# Plasmodium falciparum PF3D7_1353100, Uncharacterized protein

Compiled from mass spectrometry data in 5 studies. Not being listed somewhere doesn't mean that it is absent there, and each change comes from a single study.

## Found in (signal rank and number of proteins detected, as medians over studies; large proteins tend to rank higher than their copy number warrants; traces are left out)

  asexual blood stage (Plasmodium falciparum with Homo sapiens); #380 of 5900 (1 study)
  cultured cells; #360 of 3800 (2 studies, 290 to 430)
  gametocytes; #680 of 4300 (1 study)
  cultured cells (Plasmodium falciparum with Homo sapiens); #790 of 2500 (1 study)

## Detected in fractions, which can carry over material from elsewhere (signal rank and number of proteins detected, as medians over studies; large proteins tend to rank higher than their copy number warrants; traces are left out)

  gametocytes, 45-60% sucrose fraction; #270 of 1700 (1 study)
  gametocytes, 35-45% sucrose fraction; #430 of 1700 (1 study)